== myl9b, Myosin regulatory light polypeptide 9b in Danio rerio ==

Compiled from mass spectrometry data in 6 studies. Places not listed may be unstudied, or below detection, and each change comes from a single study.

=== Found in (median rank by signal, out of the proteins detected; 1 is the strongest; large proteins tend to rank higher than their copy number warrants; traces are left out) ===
PAC2 cells | rank 76 of 6400 (1 study)
atrium | rank 620 of 5300 (1 study)
gastrointestinal tract | rank 430 of 1700 (1 study)
ventricle | rank 860 of 5000 (1 study)
heart | rank 670 of 1200 (1 study)
larval trunk | rank 1500 of 5700 (1 study)
liver | rank 1700 of 5200 (1 study)